== Breast cancer type 2 susceptibility protein homolog (CELE_K01H12.4) in Caenorhabditis elegans ==

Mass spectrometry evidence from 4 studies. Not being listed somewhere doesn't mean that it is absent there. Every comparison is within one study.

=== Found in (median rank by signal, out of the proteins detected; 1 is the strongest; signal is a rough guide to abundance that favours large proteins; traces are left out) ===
- whole animal; no. 2700 of 4300 (1 study)
- young adult; no. 3600 of 5400 (1 study)

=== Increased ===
- adult day 10 vs adult day 5 — single whole adult Caenorhabditis elegans worms — quantified only in Day 10 (n=10)

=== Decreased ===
- day 6 vs day 0, wild type — insoluble protein aggregates from Caenorhabditis elegans — 1.9× (n=3)